# Proteome of oyster mushroom (Pleurotus ostreatus) mycelium grown on glucose in submerged culture [1-229 of 3213]

Pleurotus ostreatus, the oyster mushroom, is an edible white-rot fungus that breaks down wood. Here its mycelium was grown in liquid (submerged) culture with glucose as the only carbon source. Cells were harvested in the exponential growth phase and lysed whole in hot SDS buffer before digestion.

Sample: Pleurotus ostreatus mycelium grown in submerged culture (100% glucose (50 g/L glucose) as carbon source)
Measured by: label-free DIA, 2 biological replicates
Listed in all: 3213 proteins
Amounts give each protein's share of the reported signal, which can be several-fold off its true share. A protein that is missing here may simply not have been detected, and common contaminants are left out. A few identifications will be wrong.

PLEOSDRAFT_186045 – Peptidyl-prolyl cis-trans isomerase [A0A067NEK4] | 40000 ppm
PLEOSDRAFT_41896 – Flavodoxin-like domain-containing protein [A0A067N2Q3] | 32000 ppm
PLEOSDRAFT_1088025 – Cerato-platanin [A0A067P478] | 26000 ppm
PLEOSDRAFT_1070256 – Elongation factor 1-alpha [A0A067NUP1] | 25000 ppm
PLEOSDRAFT_1089845 – Carbohydrate-binding module family 13 protein [A0A067NI86] | 18000 ppm
PLEOSDRAFT_1053318 – HSP20-like chaperone [A0A067NVW5] | 16000 ppm
PLEOSDRAFT_1069722 – Cerato-platanin [A0A067P468] | 14000 ppm
PLEOSDRAFT_1090663 – Glyceraldehyde-3-phosphate dehydrogenase [A0A067NJ24] | 14000 ppm
PLEOSDRAFT_1052542 – Nucleoside diphosphate kinase [A0A067PBA8] | 13000 ppm
PLEOSDRAFT_1090748 – Secreted protein [A0A067N561] | 13000 ppm
PLEOSDRAFT_1054597 – Carbohydrate-binding module family 13 protein [A0A067P6M4] | 9700 ppm
PLEOSDRAFT_1087719 – Heat shock protein 70 [A0A067NYT5] | 9300 ppm
PLEOSDRAFT_1025128 – Ribosomal_L23eN domain-containing protein [A0A067NC11] | 8400 ppm
PLEOSDRAFT_1095975 – Gpi anchored protein [A0A067P2C4] | 8200 ppm
PLEOSDRAFT_1070466 – 40S ribosomal protein S19 [A0A067NT54] | 7700 ppm
PLEOSDRAFT_1093096 – 14_3_3 domain-containing protein [A0A067NRP1] | 7300 ppm
PLEOSDRAFT_1089609 – CBM20 domain-containing protein [A0A067NM95] | 7200 ppm
PLEOSDRAFT_1070894 – 60S ribosomal protein L36 [A0A067NMU9] | 7100 ppm
RPS1 – 40S ribosomal protein S1 [A0A067NQG0] | 7000 ppm
PLEOSDRAFT_1090083 – HSP20-like chaperone [A0A067NEZ7] | 6200 ppm
PLEOSDRAFT_1088190 – Histone H2B [A0A067NVC3] | 6000 ppm
PLEOSDRAFT_1113860 – Ribosomal_S10 domain-containing protein [A0A067NCB2] | 5800 ppm
PLEOSDRAFT_1067663 – Elongation factor 2 [A0A067NLI0] | 5800 ppm
PLEOSDRAFT_1058949 – Alpha-1,4 glucan phosphorylase [A0A067N9N5] | 5700 ppm
PLEOSDRAFT_1068846 – NAD(P)-binding protein [A0A067N402] | 5700 ppm
PLEOSDRAFT_1089494 – Ribosomal protein S13 [A0A067NJ61] | 5700 ppm
PLEOSDRAFT_1088565 – 60S ribosomal protein L13 [A0A067P4S5] | 5000 ppm
PLEOSDRAFT_1016358 – KOW domain-containing protein [A0A067P077] | 5000 ppm
PLEOSDRAFT_1063312 – Phosphopyruvate hydratase [A0A067P4U9] | 5000 ppm
PLEOSDRAFT_1089909 – Ribosomal_L16 domain-containing protein [A0A067NTH6] | 4800 ppm
ATP2 – ATP synthase subunit beta [A0A067NZS0] | 4800 ppm
PLEOSDRAFT_1090819 – Catalase [A0A067NHY5] | 4700 ppm
PLEOSDRAFT_1114640 – Copper radical oxidase [A0A067N3M1] | 4700 ppm
PLEOSDRAFT_1072569 – Eukaryotic translation initiation factor 5A [A0A067NKI6] | 4700 ppm
PLEOSDRAFT_1111258 – 40S ribosomal protein S29 [A0A067NQM0] | 4600 ppm
PLEOSDRAFT_1055807 – Ribosomal protein [A0A067NP91] | 4500 ppm
PLEOSDRAFT_1068404 – 40S ribosomal protein S14 [A0A067NH17] | 4400 ppm
PLEOSDRAFT_1044894 – Ribos_L4_asso_C domain-containing protein [A0A067NGR8] | 4400 ppm
PLEOSDRAFT_1062711 – Protein MEMO1 [A0A067P2W0] | 4300 ppm
PLEOSDRAFT_1089518 – Carbohydrate-binding module family 12 protein [A0A067NJB6] | 4300 ppm
PLEOSDRAFT_1068380 – 60S ribosomal protein L38 [A0A067N6B7] | 4200 ppm
PLEOSDRAFT_1038239 – 60S ribosomal protein L3 [A0A067NSE2] | 4100 ppm
PLEOSDRAFT_1081617 – Copper radical oxidase [A0A067N3M1] | 4100 ppm
PLEOSDRAFT_1064355 – Ribosomal_L2_C domain-containing protein [A0A067P101] | 4000 ppm
PLEOSDRAFT_1066015 – Carboxypeptidase [A0A067NSW3] | 4000 ppm
ATP1 – ATP synthase subunit alpha [A0A067NTI0] | 4000 ppm
PLEOSDRAFT_1045544 – DJ-1_PfpI domain-containing protein [A0A067NMT1] | 4000 ppm
PLEOSDRAFT_1089421 – 40S ribosomal protein S8 [A0A067NHZ5] | 3900 ppm
PLEOSDRAFT_1066177 – 40S ribosomal protein S4 [A0A067NFT1] | 3900 ppm
PLEOSDRAFT_1060402 – 60S ribosomal protein L31 [A0A067NX51] | 3800 ppm
PLEOSDRAFT_1057320 – Histone H3 [A0A067NIP1] | 3800 ppm
PLEOSDRAFT_1052040 – HATPase_c domain-containing protein [A0A067P9U4] | 3800 ppm
PLEOSDRAFT_1058112 – Cofilin [A0A067NDL4] | 3800 ppm
PLEOSDRAFT_1091506 – KOW domain-containing protein [A0A067P2K4] | 3700 ppm
PLEOSDRAFT_1088686 – Elongation factor 2 [A0A067NW08] | 3600 ppm
PLEOSDRAFT_1089796 – 60S ribosomal protein L11 [A0A067NFC5] | 3400 ppm
PLEOSDRAFT_1088585 – Pyruvate kinase [A0A067NV82] | 3400 ppm
PLEOSDRAFT_1113129 – Ubiquitin-like domain-containing protein [A0A067NR75] | 3400 ppm
PLEOSDRAFT_1090974 – Aldo_ket_red domain-containing protein [A0A067NEB2] | 3300 ppm
PLEOSDRAFT_1088653 – Histone H4 [A0A067NTA7] | 3300 ppm
PLEOSDRAFT_30562 – 60S ribosomal protein L8 [A0A067NEY2] | 3200 ppm
PLEOSDRAFT_1077652 – Peptidase S53 domain-containing protein [A0A067NTB4] | 3200 ppm
PLEOSDRAFT_1075285 – Inorganic diphosphatase [A0A067NSQ2] | 3200 ppm
PLEOSDRAFT_1054789 – 40S ribosomal protein S17 [A0A067NXJ3] | 3200 ppm
PLEOSDRAFT_1062827 – ADP/ATP translocase [A0A067P388] | 3200 ppm
PLEOSDRAFT_1091050 – Tubulin beta chain [A0A067N725] | 3100 ppm
PLEOSDRAFT_1055325 – 60S ribosomal protein L9-B [A0A067NMS1] | 3100 ppm
PLEOSDRAFT_1087906 – Actin [A0A067NB26] | 3100 ppm
PLEOSDRAFT_1110233 – Phosphoglycerate mutase-like protein [A0A067P9Y1] | 3100 ppm
PLEOSDRAFT_1043668 – Ribosomal_L7Ae domain-containing protein [A0A067NSA2] | 3100 ppm
PLEOSDRAFT_1090404 – 60S acidic ribosomal protein P0 [A0A067NM16] | 3000 ppm
PLEOSDRAFT_51607 – Phosphoglucomutase [A0A067NHY6] | 3000 ppm
PLEOSDRAFT_1032023 – Carboxylic ester hydrolase [A0A067PBW7] | 2900 ppm
PLEOSDRAFT_1087603 – 60S ribosomal protein L27 [A0A067NXY7] | 2800 ppm
PLEOSDRAFT_1063761 – 40S ribosomal protein S7 [A0A067NZG5] | 2800 ppm
PLEOSDRAFT_1055401 – Ribosomal_L18_c domain-containing protein [A0A067P0M5] | 2700 ppm
PLEOSDRAFT_1112019 – 60S ribosomal protein L35 [A0A067NZB3] | 2600 ppm
PLEOSDRAFT_1063630 – Ribosomal_L18e/L15P domain-containing protein [A0A067NZ52] | 2600 ppm
PLEOSDRAFT_1112875 – 40S ribosomal protein S23 [A0A067NWY0] | 2600 ppm
PLEOSDRAFT_1046185 – HPt domain-containing protein [A0A067NBL6] | 2600 ppm
PLEOSDRAFT_47087 – Adenosylhomocysteinase [A0A067N302] | 2600 ppm
PLEOSDRAFT_1089113 – S10_plectin domain-containing protein [A0A067NMW1] | 2600 ppm
PLEOSDRAFT_1091873 – Nascent polypeptide-associated complex subunit beta [A0A067P7P3] | 2500 ppm
PLEOSDRAFT_1089520 – 60S ribosomal protein L12 [A0A067NWC9] | 2500 ppm
PLEOSDRAFT_1067950 – Elongation factor 1-beta [A0A067NAD6] | 2400 ppm
PLEOSDRAFT_1064353 – 40S ribosomal protein S25 [A0A067NN90] | 2400 ppm
PLEOSDRAFT_1053176 – Ribosomal_L18e/L15P domain-containing protein [A0A067P7Q0] | 2400 ppm
PLEOSDRAFT_1095873 – 6-phosphogluconate dehydrogenase, decarboxylating [A0A067N8U4] | 2400 ppm
PLEOSDRAFT_1088477 – Ribosomal protein L22e [A0A067P470] | 2400 ppm
PLEOSDRAFT_1087561 – 40S ribosomal protein S30 [A0A067PA83] | 2400 ppm
PLEOSDRAFT_1089880 – Histone H4 [A0A067NTA7] | 2400 ppm
PLEOSDRAFT_1057861 – Peptidylprolyl isomerase [A0A067NF07] | 2200 ppm
PLEOSDRAFT_1091806 – Ribosomal_S13_N domain-containing protein [A0A067NUF2] | 2200 ppm
PLEOSDRAFT_1057271 – 40S ribosomal protein S15 [A0A067NFH4] | 2200 ppm
PLEOSDRAFT_1096799 – 60S ribosomal protein L23 [A0A067NK42] | 2200 ppm
PLEOSDRAFT_1064969 – Ribosomal_S7 domain-containing protein [A0A067NIF5] | 2200 ppm
PLEOSDRAFT_1080042 – PKS_ER domain-containing protein [A0A067N544] | 2100 ppm
PLEOSDRAFT_1088664 – Glycoside hydrolase family 5 protein [A0A067P3Z6] | 2100 ppm
PLEOSDRAFT_1088906 – Ribosomal protein S8 [A0A067NZ20] | 2100 ppm
PLEOSDRAFT_1055405 – Peptidase A1 domain-containing protein [A0A067NMW5] | 2100 ppm
PLEOSDRAFT_1058122 – 60S ribosomal protein L17/L23 [A0A067NDM8] | 2100 ppm
PLEOSDRAFT_1053014 – 40S ribosomal protein S6 [A0A067NUU3] | 2100 ppm
PLEOSDRAFT_1089163 – Extracellular protein [A0A067NRB5] | 2100 ppm
PLEOSDRAFT_1089864 – 60S acidic ribosomal protein P2 [A0A067NRR6] | 2000 ppm
PLEOSDRAFT_1087818 – 60S ribosomal protein L7 [A0A067PC30] | 2000 ppm
PLEOSDRAFT_1051744 – 60S ribosomal protein L20 [A0A067NYA3] | 2000 ppm
PLEOSDRAFT_1053876 – 60S ribosomal protein L16 [A0A067P2S5] | 2000 ppm
PLEOSDRAFT_1113222 – Argininosuccinate synthase [A0A067NT90] | 1900 ppm
PLEOSDRAFT_1090510 – Effector protein [A0A067NAQ7] | 1900 ppm
PLEOSDRAFT_1087889 – Autophagy-related protein [A0A067NJV8] | 1800 ppm
PLEOSDRAFT_1053977 – Ribosomal_S17_N domain-containing protein [A0A067P4P1] | 1700 ppm
PLEOSDRAFT_1055097 – Rho GDP-dissociation inhibitor [A0A067NM35] | 1700 ppm
PLEOSDRAFT_1067979 – Elongation factor 1-gamma [A0A067N808] | 1600 ppm
PLEOSDRAFT_1062741 – KH type-2 domain-containing protein [A0A067NS51] | 1600 ppm
PLEOSDRAFT_1054562 – 40S ribosomal protein S9 [A0A067NUA5] | 1600 ppm
PLEOSDRAFT_1109874 – Extracellular metalloproteinase [A0A067NG89] | 1600 ppm
PLEOSDRAFT_1112562 – RNA-directed RNA polymerase [A0A067NKB5] | 1600 ppm
PLEOSDRAFT_1064157 – 5-methyltetrahydropteroyltriglutamate--homocysteine S-methyltransferase [A0A067P0J4] | 1600 ppm
PLEOSDRAFT_186159 – 60S ribosomal protein L24 [A0A067N5G6] | 1600 ppm
PLEOSDRAFT_1089123 – Translationally-controlled tumor protein homolog [A0A067NMY5] | 1600 ppm
PLEOSDRAFT_1065257 – WD_REPEATS_REGION domain-containing protein [A0A067NJC3] | 1500 ppm
PLEOSDRAFT_1088861 – Fructose-bisphosphate aldolase [A0A067NKW8] | 1500 ppm
PLEOSDRAFT_1062010 – 60S ribosomal protein L39 [A0A067NV33] | 1500 ppm
RPS0 – 40S ribosomal protein S0 [A0A067NHP6] | 1500 ppm
PLEOSDRAFT_1077820 – 60S ribosomal protein L37a [A0A067NGT5] | 1500 ppm
PLEOSDRAFT_1087899 – FAS1 domain-containing protein [A0A067NZZ6] | 1500 ppm
PLEOSDRAFT_1088526 – Ribosomal protein L15 [A0A067P301] | 1500 ppm
PLEOSDRAFT_4300 – 40S ribosomal protein S26 [A0A067NTP4] | 1400 ppm
PLEOSDRAFT_1114195 – GMC_OxRdtase_N domain-containing protein [A0A067N7K3] | 1400 ppm
PLEOSDRAFT_1034680 – Glycoside hydrolase family 3 protein [A0A067NUA1] | 1400 ppm
PLEOSDRAFT_1090792 – Calmodulin [A0A067N8J8] | 1400 ppm
PLEOSDRAFT_49217 – Dynein heavy chain, cytoplasmic [A0A067NQP7] | 1400 ppm
PLEOSDRAFT_1064455 – Cytochrome b5 heme-binding domain-containing protein [A0A067NRL6] | 1300 ppm
PLEOSDRAFT_1061152 – GTP-binding nuclear protein [A0A067PAP5] | 1300 ppm
PLEOSDRAFT_1062835 – 40S ribosomal protein S16 [A0A067NSI3] | 1300 ppm
PLEOSDRAFT_1089478 – S5 DRBM domain-containing protein [A0A067NW47] | 1300 ppm
PLEOSDRAFT_1055341 – 60S ribosomal protein L6 [A0A067NQV4] | 1300 ppm
PLEOSDRAFT_1064231 – Protein disulfide-isomerase [A0A067NR11] | 1300 ppm
PLEOSDRAFT_1114678 – Glycosyltransferase family 69 protein [A0A067NG45] | 1300 ppm
PLEOSDRAFT_1070156 – 40S ribosomal protein S27 [A0A067P276] | 1300 ppm
PLEOSDRAFT_1054127 – S-formylglutathione hydrolase [A0A067NSC6] | 1300 ppm
PLEOSDRAFT_1114338 – Aldedh domain-containing protein [A0A067NHH3] | 1300 ppm
PLEOSDRAFT_1062168 – Glutamine--fructose-6-phosphate transaminase (isomerizing) [A0A067NVZ7] | 1300 ppm
PLEOSDRAFT_1042454 – PWWP domain-containing protein [A0A067NT10] | 1300 ppm
PLEOSDRAFT_1033314 – Carbohydrate-binding module family 13 protein [A0A067NUF0] | 1300 ppm
PLEOSDRAFT_1111045 – TSPc domain-containing protein [A0A067NVS1] | 1200 ppm
PLEOSDRAFT_1051587 – Ribosomal protein L34e [A0A067NX31] | 1200 ppm
PLEOSDRAFT_1089506 – RRM domain-containing protein [A0A067NWB7] | 1200 ppm
PLEOSDRAFT_1112600 – Minor extracellular protease vpr [A0A067NTV2] | 1200 ppm
PLEOSDRAFT_1109402 – Alcohol oxidase [A0A067NEU2] | 1200 ppm
PLEOSDRAFT_1035257 – Aldedh domain-containing protein [A0A067NGJ4] | 1200 ppm
PLEOSDRAFT_1088261 – Ribosomal protein L19 [A0A067NSE6] | 1200 ppm
PLEOSDRAFT_1113268 – Actin filament-coating protein tropomyosin [A0A067NFV5] | 1200 ppm
PLEOSDRAFT_1075708 – Aconitate hydratase, mitochondrial [A0A067NL37] | 1200 ppm
PLEOSDRAFT_1054560 – 60S ribosomal protein L21-A [A0A067NTT4] | 1200 ppm
PLEOSDRAFT_1061171 – Transaldolase [A0A067NCD3] | 1100 ppm
PLEOSDRAFT_1090145 – SHSP domain-containing protein [A0A067NCN6] | 1100 ppm
PLEOSDRAFT_1088541 – Clp R domain-containing protein [A0A067P4K7] | 1100 ppm
PLEOSDRAFT_1053942 – 40S ribosomal protein S24 [A0A067P4I9] | 1100 ppm
PLEOSDRAFT_1058547 – ATP-citrate synthase [A0A067NLR3] | 1100 ppm
PLEOSDRAFT_1112326 – GCV_T_C domain-containing protein [A0A067P0Z2] | 1100 ppm
PLEOSDRAFT_41780 – INTRADIOL_DIOXYGENAS domain-containing protein [A0A067N8I4] | 1100 ppm
PLEOSDRAFT_62237 – Endoplasmic reticulum chaperone BiP [A0A067N792] | 1100 ppm
PLEOSDRAFT_1076463 – Coatomer subunit beta' [A0A067P0D1] | 1100 ppm
PLEOSDRAFT_1096996 – Glucosamine-6-phosphate isomerase [A0A067NJF4] | 1100 ppm
PLEOSDRAFT_41613 – Glycoside hydrolase family 3 protein [A0A067N9V0] | 1100 ppm
PLEOSDRAFT_1052407 – Heat shock protein 70 [A0A067PCE4] | 1000 ppm
PLEOSDRAFT_1098969 – UDP-glucose 6-dehydrogenase [A0A067NYL0] | 1000 ppm
PLEOSDRAFT_1090683 – GTP-binding protein rhoA [A0A067N7V6] | 1000 ppm
PLEOSDRAFT_1061253 – Aldo_ket_red domain-containing protein [A0A067PCH8] | 1000 ppm
PLEOSDRAFT_1066159 – Mitochondrial carrier protein [A0A067NFS5] | 1000 ppm
PLEOSDRAFT_1054110 – Rab GDP dissociation inhibitor [A0A067NSA9] | 990 ppm
PLEOSDRAFT_1034058 – Dolichol-phosphate mannosyltransferase subunit 1 [A0A067P0V2] | 980 ppm
PLEOSDRAFT_1060842 – Glycosyltransferase family 4 protein [A0A067P9S7] | 970 ppm
PLEOSDRAFT_160448 – Pyruvate decarboxylase [A0A067NP31] | 960 ppm
PLEOSDRAFT_1095940 – Superoxide dismutase [A0A067NQW4] | 960 ppm
PLEOSDRAFT_1091903 – UBC core domain-containing protein [A0A067NV66] | 960 ppm
PLEOSDRAFT_1098437 – Uricase [A0A067N4E9] | 940 ppm
PLEOSDRAFT_1089682 – Subtilase [A0A067NJZ0] | 930 ppm
PLEOSDRAFT_1088350 – CS domain-containing protein [A0A067P3D8] | 930 ppm
PLEOSDRAFT_22569 – Peptide hydrolase [A0A067NXD4] | 920 ppm
PLEOSDRAFT_1055766 – 40S ribosomal protein S12 [A0A067NPE8] | 910 ppm
PLEOSDRAFT_39521 – PHB domain-containing protein [A0A067NZM0] | 900 ppm
PLEOSDRAFT_1096304 – Ribosomal_L28e domain-containing protein [A0A067NX03] | 900 ppm
PLEOSDRAFT_1037634 – Aspzincin_M35 domain-containing protein [A0A067NSY7] | 900 ppm
PLEOSDRAFT_1073596 – Heat shock protein 60, mitochondrial [A0A067PAB9] | 890 ppm
PLEOSDRAFT_1066156 – Ribosomal protein L37 [A0A067NFS2] | 890 ppm
PLEOSDRAFT_1067285 – Peptidase_M24 domain-containing protein [A0A067N8V5] | 890 ppm
PLEOSDRAFT_1103244 – Aminotran_1_2 domain-containing protein [A0A067NYI1] | 880 ppm
PLEOSDRAFT_1064201 – Isocitrate dehydrogenase (NAD(+)) [A0A067P0M0] | 870 ppm
PLEOSDRAFT_1088548 – Peptidase_S8 domain-containing protein [A0A067NRZ7] | 870 ppm
PLEOSDRAFT_1054419 – Calnexin [A0A067NWH0] | 870 ppm
PLEOSDRAFT_61715 – 2-methylcitrate dehydratase [A0A067NIL8] | 870 ppm
PLEOSDRAFT_1088517 – Aspartate aminotransferase [A0A067NUP7] | 860 ppm
PLEOSDRAFT_175915 – Alpha/beta-hydrolase [A0A067NXA1] | 860 ppm
PLEOSDRAFT_1089639 – 60S ribosomal protein L33-A [A0A067NX86] | 850 ppm
PLEOSDRAFT_1091325 – ATP-dependent RNA helicase eIF4A [A0A067PB21] | 830 ppm
PLEOSDRAFT_1091493 – E3 ubiquitin ligase complex SCF subunit [A0A067PC25] | 810 ppm
PLEOSDRAFT_1060173 – Thioredoxin domain-containing protein [A0A067N4M3] | 810 ppm
PLEOSDRAFT_1089130 – ADP-ribosylation factor [A0A067NR30] | 800 ppm
PLEOSDRAFT_173472 – Glycoside hydrolase family 79 protein [A0A067NQL3] | 800 ppm
PLEOSDRAFT_1077025 – FK506-binding protein [A0A067NV80] | 790 ppm
PLEOSDRAFT_1080027 – Carbohydrate-binding module family 13 protein [A0A067NGP7] | 790 ppm
PLEOSDRAFT_1087915 – Phosphoglycerate kinase [A0A067PB97] | 790 ppm
PLEOSDRAFT_1059525 – Heat shock protein Hsp88 [A0A067NGZ1] | 790 ppm
PLEOSDRAFT_1113744 – Cytochrome C1 protein [A0A067N8K6] | 780 ppm
PLEOSDRAFT_1040267 – Glycoside hydrolase family 16 protein [A0A067P1X3] | 770 ppm
PLEOSDRAFT_1090361 – Ketol-acid reductoisomerase, mitochondrial [A0A067N929] | 740 ppm
PLEOSDRAFT_1067024 – Isocitrate lyase [A0A067NPK7] | 730 ppm
PLEOSDRAFT_1040870 – Peptidase A1 domain-containing protein [A0A067NTQ1] | 730 ppm
PLEOSDRAFT_1052034 – Nascent polypeptide-associated complex subunit alpha [A0A067P1R2] | 730 ppm
PLEOSDRAFT_1090305 – Glutathione peroxidase [A0A067NBV4] | 730 ppm
PLEOSDRAFT_1069433 – Reverse transcriptase [A0A067NZ04] | 720 ppm
PLEOSDRAFT_1088858 – Malate dehydrogenase [A0A067NL73] | 720 ppm
PLEOSDRAFT_1073630 – RNA-binding domain-containing protein [A0A067NZR3] | 720 ppm
PLEOSDRAFT_1062321 – Carboxypeptidase [A0A067P1C3] | 710 ppm
PLEOSDRAFT_1114616 – NAD(P)-binding protein [A0A067N3B6] | 710 ppm
PLEOSDRAFT_1065831 – AAA ATPase [A0A067NHM1] | 700 ppm
ATP5 – ATP synthase subunit 5, mitochondrial [A0A067NUN8] | 690 ppm
PLEOSDRAFT_1102622 – GPI anchored protein [A0A067NKW4] | 680 ppm
PLEOSDRAFT_1059662 – Thioredoxin domain-containing protein [A0A067N928] | 680 ppm
PLEOSDRAFT_1088515 – DLH domain-containing protein [A0A067P4E6] | 680 ppm
PLEOSDRAFT_1068729 – GroES-like protein [A0A067N3G4] | 660 ppm
PLEOSDRAFT_1092198 – Nucleolysin TIA-1/TIAR [A0A067NRM5] | 660 ppm
QCR7 – Cytochrome b-c1 complex subunit 7 [A0A067P258] | 660 ppm
PLEOSDRAFT_1067387 – Citrate synthase [A0A067NKF3] | 650 ppm
PLEOSDRAFT_1090331 – Phosphoketolase [A0A067NLK0] | 650 ppm
PLEOSDRAFT_1112309 – N-acetylated-alpha-linked acidic dipeptidase 2 [A0A067NZC5] | 640 ppm
PLEOSDRAFT_1083621 – Proteasome subunit alpha type [A0A067NV79] | 630 ppm

Much of the top of the list is the usual core of a growing cell: ribosomal proteins, elongation factors 1-alpha and 2, glycolytic enzymes such as glyceraldehyde-3-phosphate dehydrogenase and enolase (phosphopyruvate hydratase), ATP synthase subunits and chaperones. Cerato-platanins, carbohydrate-binding module proteins and copper radical oxidases also rank high; these are typically secreted or cell-wall-associated, so the profile covers the hyphal surface as well as the cytoplasm.